== Mus musculus Ccdc90b (Coiled-coil domain-containing protein 90B, mitochondrial) [Q8C3X2] ==

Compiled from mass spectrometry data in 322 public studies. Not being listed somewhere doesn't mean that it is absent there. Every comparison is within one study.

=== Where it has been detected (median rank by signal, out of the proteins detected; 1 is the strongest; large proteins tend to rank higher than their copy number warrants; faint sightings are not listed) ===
- astrocytes — rank 950 of 6200 (1 study)
- heart infarct border zone — rank 690 of 2900 (1 study)
- cardiomyocytes — rank 980 of 5500 (3 studies, 780 to 1400)
- kidney tubules — rank 1100 of 6100 (2 studies, 980 to 1100)
- right ventricle — rank 940 of 4800 (4 studies, 800 to 1100)
- left ventricle — rank 1000 of 4700 (6 studies, 800 to 1600)
- muscle-tendon junction — rank 950 of 3400 (1 study)
- colon epithelium (Mus musculus with Citrobacter rodentium) — rank 1300 of 6300 (1 study)
- heart — rank 1100 of 3700 (31 studies, middle half 740 to 1300)
- left atrium — rank 1300 of 5500 (1 study)
- skeletal muscle fibers — rank 770 of 1800 (1 study)
- diaphragm — rank 1500 of 6100 (1 study)
- right atrium — rank 1400 of 5500 (1 study)
- colon epithelial cells — rank 1600 of 6800 (3 studies, 1400 to 1700)
- microglia — rank 1500 of 6000 (9 studies, middle half 1300 to 1800)
- forebrain — rank 1800 of 7600 (1 study)
- brown adipose tissue — rank 1500 of 4600 (9 studies, middle half 1100 to 1900)
- heart left ventricle — rank 1300 of 3500 (6 studies, 810 to 3500)
- splenic red pulp macrophages — rank 1900 of 6400 (1 study)
- oocytes and preimplantation embryos — rank 1200 of 2600 (1 study)
- mini-oocytes — rank 1900 of 6000 (1 study)
- tendon — rank 1300 of 3000 (2 studies, 1200 to 1500)
- soleus muscle — rank 1700 of 4500 (6 studies, 1200 to 2000)
- intestine — rank 2200 of 7800 (2 studies, 1900 to 2500)
- liver sinusoidal endothelial cells — rank 2100 of 6500 (1 study)
- kidney — rank 1900 of 5100 (23 studies, middle half 1500 to 2400)
- aorta — rank 1800 of 4400 (3 studies, 1800 to 2900)
- subcutaneous white adipose tissue — rank 2100 of 6100 (3 studies, 1700 to 2900)
- B16-F10 cells — rank 2400 of 7400 (1 study)
- quadriceps muscle — rank 1900 of 4700 (2 studies, 1600 to 2200)
- brain endothelial cells — rank 1800 of 4300 (5 studies, 1300 to 3000)
- gastrocnemius muscle — rank 2000 of 4700 (2 studies, 1800 to 2100)
- C2C12 myotubes — rank 2100 of 5300 (2 studies, 2000 to 2200)
- skeletal muscle — rank 1800 of 3800 (6 studies, 1200 to 2800)
- muscle — rank 1800 of 3500 (1 study)
- E0771 cells — rank 2400 of 6000 (1 study)
- thalamus — rank 2900 of 8800 (1 study)
- hepatocytes — rank 2500 of 6600 (3 studies, 1800 to 2600)
- cerebral microvessels — rank 1500 of 2300 (1 study)
- epididymal white adipose tissue — rank 2400 of 5500 (4 studies, 1400 to 2700)
- glomerulus — rank 2300 of 5100 (4 studies, 930 to 2800)
- cultured microglia — rank 2700 of 7000 (1 study)
- lung — rank 2500 of 6100 (12 studies, middle half 1900 to 4000)
- circle of Willis — rank 2100 of 4000 (1 study)
- colon — rank 2900 of 7500 (5 studies, 1600 to 4500)
- peritoneal mast cells — rank 2300 of 4700 (1 study)
- podocytes — rank 2000 of 3500 (1 study)
- fibroblasts — rank 3000 of 7900 (1 study)
- liver-recruited macrophages — rank 2300 of 4600 (1 study)
- ML-1 cells — rank 2800 of 7000 (1 study)
- pancreatic islets — rank 2600 of 5900 (3 studies, 2200 to 3400)
- morula — rank 2300 of 4300 (2 studies, 1500 to 3000)
- mesangial cells — rank 2000 of 3500 (1 study)
- peritoneal exudate cells — rank 2400 of 4700 (1 study)
- cortical thymic epithelial cells — rank 1900 of 2900 (1 study)
- GT1-7 cells — rank 2300 of 4200 (1 study)
- immortalized bone marrow-derived macrophages — rank 2500 of 5100 (1 study)
- small intestine — rank 2900 of 6900 (1 study)
- visceral adipose tissue — rank 3300 of 8700 (1 study)
- ovary — rank 3000 of 6900 (2 studies, 2900 to 3000)
- adipose tissue — rank 2900 of 6500 (1 study)
- peritoneal macrophages — rank 3000 of 6800 (1 study)
- subcutaneous adipose tissue — rank 3400 of 8700 (1 study)
- kidney glomerulus — rank 3400 of 8800 (1 study)
- gonadal white adipocytes — rank 3200 of 7600 (1 study)
- alveolar macrophages — rank 2400 of 4000 (1 study)
- full-grown oocytes — rank 2500 of 4200 (1 study)
- lung fibroblasts — rank 3200 of 7100 (1 study)
- activated CD4+ T cells — rank 2600 of 4400 (1 study)
- gonadal adipose tissue — rank 3100 of 6400 (1 study)
- cortical cultures — rank 2500 of 4200 (1 study)
- forepaw — rank 2300 of 3500 (1 study)
- mast cells — rank 3200 of 6600 (1 study)
- spermatocytes — rank 3400 of 7000 (1 study)
- femur — rank 3200 of 6200 (1 study)
- sperm — rank 2700 of 4200 (3 studies, 1800 to 2900)
- cortical cultures (Mus musculus with Human alphaherpesvirus 1) — rank 2600 of 4100 (1 study)
- submandibular gland — rank 2600 of 3900 (1 study)
- cortex — rank 3400 of 6700 (1 study)
- B cells — rank 3500 of 7000 (2 studies, 3400 to 3500)
- glomerular endothelial cells — rank 2600 of 4000 (1 study)
- liver — rank 3200 of 5700 (42 studies, middle half 2700 to 3700)
- CD4+ T cells — rank 3500 of 7100 (2 studies, 2700 to 4400)
- BV-2 cells — rank 3300 of 6200 (3 studies, 2500 to 5200)
- spinal cord stem cell cultures — rank 3000 of 4900 (1 study)
- striatum — rank 3800 of 7800 (3 studies, 3600 to 4700)
- intestinal epithelial cells — rank 3700 of 7300 (1 study)
- stomach — rank 3800 of 7700 (3 studies, 3600 to 4200)
- preosteoclasts — rank 3200 of 5600 (1 study)
- hippocampus — rank 3400 of 6200 (10 studies, middle half 2900 to 3600)
- sciatic nerve — rank 3700 of 7000 (3 studies, 3400 to 3900)
- cortical GFP-negative cells — rank 3000 of 4700 (1 study)
- spinal cord macrophages — rank 4100 of 8400 (1 study)
- cerebellum — rank 3600 of 6700 (4 studies, 3200 to 4600)
- distal colon — rank 3400 of 6000 (1 study)
- glomeruli — rank 4400 of 9700 (1 study)
- brain — rank 3500 of 6100 (15 studies, middle half 3000 to 4300)
- NSC-34 cells — rank 3600 of 6300 (1 study)
- hippocampal neurons — rank 4000 of 8000 (1 study)
- paw skin — rank 3800 of 6900 (2 studies, 3600 to 3900)
- macrophages — rank 3400 of 5500 (2 studies, 3000 to 3700)
- forearm bone — rank 3600 of 6400 (1 study)
- NIH-3T3 cells — rank 3000 of 4300 (1 study)
- cortical neurons — rank 3700 of 6500 (4 studies, 2600 to 4100)
- Hoxb8-derived macrophages — rank 3300 of 5100 (2 studies, 2500 to 4100)
- hypothalamus — rank 3800 of 6700 (2 studies, 3700 to 3800)
- embryonic fibroblasts — rank 3900 of 6900 (7 studies, 1800 to 6100)
- hematopoietic progenitor cells — rank 3800 of 6600 (1 study)
- pericytes — rank 3300 of 5000 (1 study)
- large intestine — rank 4000 of 7300 (1 study)
- ileum — rank 3700 of 6100 (1 study)
- MH22a cells — rank 3800 of 6300 (1 study)
- pelvis — rank 3700 of 6100 (1 study)
- testis — rank 4300 of 7800 (4 studies, 810 to 6300)
- proximal colon — rank 3700 of 5900 (1 study)
- bEnd.3 cells — rank 3600 of 5600 (1 study)
- primary neurons — rank 4700 of 9200 (1 study)
- anterior presomitic mesoderm — rank 4300 of 7800 (1 study)
- round spermatids — rank 4100 of 7000 (1 study)
- embryonic stem cells — rank 4100 of 6800 (6 studies, 1700 to 4700)
- bone marrow-derived macrophages — rank 4000 of 6400 (4 studies, 2000 to 4800)
- cardiac outflow tract — rank 3900 of 6200 (1 study)
- activated B cells — rank 4500 of 7800 (2 studies, 4400 to 4600)
- tenocytes — rank 4000 of 6200 (1 study)
- pancreatic cancer cells — rank 4300 of 7100 (1 study)
- dorsal root ganglion — rank 4500 of 7900 (3 studies, 1800 to 5000)
- cerebral cortex — rank 4200 of 6600 (3 studies, 2200 to 4500)
- cortical astrocytes — rank 4200 of 6500 (1 study)
- jejunum — rank 4600 of 7600 (2 studies, 3200 to 6000)
- thymus — rank 4700 of 8000 (1 study)
- prefrontal cortex — rank 4200 of 6300 (2 studies, 4100 to 4300)
- spermatogonia — rank 4500 of 7300 (1 study)
- blood progenitor cells — rank 4900 of 8300 (1 study)
- spleen — rank 5000 of 8200 (6 studies, 1900 to 5900)
- pancreas — rank 4700 of 7400 (2 studies, 4500 to 5000)
- retina — rank 4900 of 7700 (1 study)
- pluripotent stem cells — rank 4700 of 7000 (1 study)
- mammary xenograft tumor (Homo sapiens with Mus musculus) — rank 5100 of 8100 (1 study)
- posterior presomitic mesoderm — rank 5000 of 7400 (1 study)
- somites — rank 5200 of 7500 (1 study)
- hepatoma cells — rank 5700 of 8600 (1 study)

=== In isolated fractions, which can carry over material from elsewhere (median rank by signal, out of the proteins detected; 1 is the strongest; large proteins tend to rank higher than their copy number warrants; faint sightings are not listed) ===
- heart, membranes — rank 360 of 3800 (2 studies, 330 to 390)
- heart, integral membranes — rank 240 of 1100 (1 study)
- brown adipose tissue, mitochondria — rank 640 of 4300 (1 study)
- kidney, integral membranes — rank 430 of 1700 (1 study)
- kidney, mitochondria — rank 440 of 1600 (1 study)
- heart, mitochondria — rank 490 of 1700 (5 studies, 350 to 530)
- kidney, nuclear extract — rank 1100 of 7200 (1 study)
- lung, integral membranes — rank 640 of 2200 (1 study)
- spleen, integral membranes — rank 650 of 2200 (1 study)
- hippocampus, synaptosomes — rank 1500 of 5300 (2 studies, 630 to 2400)
- brain microvessels, microvascular fragments — rank 2100 of 9100 (1 study)
- lung, nuclear extract — rank 2200 of 7400 (1 study)

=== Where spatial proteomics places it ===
- mitochondrion — cortical neurons, liver, E14TG2a cells

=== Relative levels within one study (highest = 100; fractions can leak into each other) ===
- heart mitochondria 100, brown adipose tissue mitochondria 63, kidney mitochondria 52, liver mitochondria 5
- right ventricle 100, left ventricle 79, left atrium 49, right atrium 45
- kidney 100, lung 45, spleen 10
- cultured microglia 100, microglia 89, BV-2 cells 10
- kidney 100, liver 38, brain 38
- heart 100, kidney 60, subcutaneous white adipose tissue 55, gonadal adipose tissue 49, down to spleen 19
- fractions of 4T1 cells: blebbisomes 100, 2800 g pellet 12, motile vesicles 12, large extracellular vesicles 2

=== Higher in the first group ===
- Zbed6 knockout vs wild type [C2C12 mouse myoblast cells]: 2-fold
- sorafenib vs DMSO [C2C12 mouse myotubes]: 1.8-fold (n=3)
- CD3/CD28 activation for 24 h vs non-stimulated, empty vector [primary CD4+ T cells from mice transduced with an empty vector]: 1.5-fold (n=4)
- CD3/CD28 activation for 48 h vs non-stimulated, empty vector [primary CD4+ T cells from mice transduced with an empty vector]: 1.7-fold (n=4)
- lysolecithin lesion at 14 dpi vs no injection [corpus callosum of mice]: 1.7-fold (n=5)
- CYLD-deficient vs wild-type, day 3 of reprogramming [mouse embryonic fibroblasts and early iPSC colonies during reprogramming with Yamanaka factors]: 1.9-fold (n=3)
- CYLD-deficient vs wild-type, day 4 of reprogramming [mouse embryonic fibroblasts and early iPSC colonies during reprogramming with Yamanaka factors]: 2-fold (n=3)
- COX10 knockout vs wild type [gastrocnemius muscle of adult male mice]: 4-fold (n=3)
- Ssbp1 knockout vs control [ultrapure mitochondria isolated from hearts of 17-week-old mice]: 1.8-fold (n=5)
- Mterf4 knockout vs control [Percoll-purified mitochondria from hearts of mice]: 1.9-fold (n=4)
- Twnk knockout vs control [Percoll-purified mitochondria from hearts of mice]: 1.6-fold (n=3)
- differentiated enterocyte-like state (Wnt inhibition with IWP-2) vs crypt-like state (Wnt stimulation with CHIR99021) [mini-gut organoids grown from mouse Lgr5+ intestinal stem cells in Matrigel]: 1.5-fold (n=3)
- differentiated (Wnt inhibition, IWP-2) vs crypt-like (Wnt stimulation, CHIR99021) [mini-gut organoids grown in Matrigel from mouse Lgr5+ intestinal stem cells]: 1.5-fold (n=3)
- 4 weeks vs 1 week of age [kidney of C57BL/6J mice]: 1.8-fold (n=10)
- DEN-induced tumor vs saline-treated liver [mitochondria isolated from liver of adult C3H/HeJ mice]: 2.4-fold (n=8)
- IMT vs vehicle, both on a chow diet [ultrapure mitochondria isolated from liver of adult male C57BL/6N mice on a chow diet]: 1.5-fold (n=3)
- advanced NASH (fibrotic) vs normal [liver of mice]: 2.2-fold (n=8)
- liver-specific Lonp1 knockout vs wild type [liver of mice]: 2.5-fold (n=3)
- 4F mini-oocytes (day 21) vs in vivo fully grown oocytes [oocyte-like cells (mini-oocytes) induced in culture from mouse embryonic stem cells vs fully grown oocytes collected from ovaries of mice]: 2.3-fold (n=3)
- CpG vs mock [MutuDC dendritic cell line from mouse]: 1.9-fold (n=3)
- 24 h 2D culture of primary hepatocytes vs whole liver [primary hepatocytes isolated from liver of adult male C57BL/6NTac mice and 2D-cultured vs liver of adult male C57BL/6NTac mice]: 1.7-fold (n=8)
- round spermatids vs late diplotene spermatocytes [sorted male germ cells from mouse testis]: 1.7-fold (n=3)
- glutamatergic neuron-specific Fbxo7 knockout vs wild type [synaptic membrane fraction from striatum of mice]: 2-fold (n=3)
- cold (5 °C) vs thermoneutral (30 °C), 3 weeks [subcutaneous white adipose tissue of male C57BL/6J mice]: 1.6-fold (n=5)
- smooth muscle-specific LRP1 knockout vs wild type [superior mesenteric artery of 14-week-old mice]: quantified only in LRP1 knockout (n=4)
- NHWD870 (4 mg/kg, 3 weeks) vs untreated [testis of six-week-old male C57 mice]: 1.3-fold (n=3)
- 5% protein vs 20% protein diet, both high-carbohydrate, wild type [white adipose tissue of mice]: 1.7-fold (n=4)

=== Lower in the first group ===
- TLR9 ligand added vs none, in wild-type B cells stimulated with anti-IgM and anti-CD40 [splenic CD23+ B cells from mice, purified and stimulated in vitro]: 1.4-fold (n=4)
- TLR9 ligand added vs none, in Rock1 knockout B cells stimulated with anti-IgM and anti-CD40 [splenic CD23+ B cells from mice, purified and stimulated in vitro]: 1.4-fold (n=4)
- anti-CD40 (40 h) vs naive [B cells purified from lymph nodes of adult C57BL/6 mice]: 3-fold (n=3)
- anti-CD40 + IL-4 (40 h) vs naive [B cells purified from lymph nodes of adult C57BL/6 mice]: 2.6-fold (n=3)
- anti-IgM (40 h) vs naive [B cells purified from lymph nodes of adult C57BL/6 mice]: 2.6-fold (n=3)
- anti-IgM + anti-CD40 (40 h) vs naive [B cells purified from lymph nodes of adult C57BL/6 mice]: 3.8-fold (n=3); this study has 2 more such comparisons
- FOXK1 overexpression vs empty vector, both activated with CD3/CD28 for 48 h [primary CD4+ T cells from mice transduced with a Foxk1 vector vs primary CD4+ T cells from mice transduced with an empty vector]: 1.6-fold (n=4)
- CD3/CD28 stimulation for 48 h vs not stimulated, Foxk1 knockout [CD8+ T cells from wild-type mice]: 1.7-fold (n=4)
- wild-type C. rodentium-attached cells (6 dpi) vs uninfected [EpCAM+ colonic epithelial cells sorted from distal colon of C57BL/6 mice]: 1.9-fold (n=3)
- CRM12 C. rodentium-attached cells (6 dpi) vs uninfected [EpCAM+ colonic epithelial cells sorted from distal colon of C57BL/6 mice]: 1.7-fold (n=3)
- day 3 vs day 0 of reprogramming, wild-type [mouse embryonic fibroblasts and early iPSC colonies during reprogramming with Yamanaka factors]: 2.4-fold (n=3)
- Rbm20 R636Q knock-in vs wild type [NP-40 soluble fraction of left ventricles of 14-17 week old mice]: 1.5-fold (n=6)
- unilateral ureteral obstruction vs sham operation [kidney of adult mice]: 2.9-fold (n=5)
- bleomycin vs saline, in Vcan heterozygous mice [lung tissue of mice]: 2.1-fold (n=3)
- IgE, IL-4 and IL-33 vs untreated [cultured primary mouse mast cells]: 1.6-fold (n=4)
- Pkp2 conditional knockout vs control [right ventricle of mice]: 1.4-fold (n=5)
- chronic hypoxia vs standard chow diet (normoxia) [right ventricle of adult mice]: 1.6-fold (n=4)
- early diplotene vs late pachytene spermatocytes [sorted male germ cells from mouse testis]: 7.1-fold (n=3)
- young plasma sEV injection vs PBS injection [testis of 21-month-old male C57BL/6J mice]: 2.4-fold (n=4)

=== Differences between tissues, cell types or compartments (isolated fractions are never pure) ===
- isolated brain endothelial cells vs full brain tissue [Mus musculus]: 3.2-fold higher (n=4)
- cTECs vs mTECs [Mus musculus]: 1.3-fold higher (n=3)
- heart vs brown adipose tissue [Mus musculus mitochondria]: 1.6-fold higher (n=5)
- kidney vs brain [Mus musculus]: 2.6-fold higher (n=2)
- kidney vs liver, ZT4 [Mus musculus nuclear extract]: 3.9-fold higher (n=3)
- kidney vs liver, ZT7 [Mus musculus nuclear extract]: 5.2-fold higher (n=3)
- kidney vs liver, ZT10 [Mus musculus nuclear extract]: 2.2-fold higher (n=3)
- left atrium vs left ventricle [heart tissue of mice]: 1.6-fold lower (n=3)
- liver vs heart [Mus musculus mitochondria]: 18-fold lower (n=5)
- lung vs kidney [Mus musculus]: 2.6-fold lower (n=3)
- lung vs liver, ZT7 [Mus musculus nuclear extract]: 4.2-fold higher (n=3)
- mesangial cells vs endothelial cells [Mus musculus]: 1.6-fold higher (n=5)
- pDC vs cDC2 [Mus musculus]: 1.6-fold higher (n=4)
- podocytes vs endothelial cells [Mus musculus]: 1.6-fold higher (n=5)
- right atrium vs right ventricle [heart tissue of mice]: 2.2-fold lower (n=3)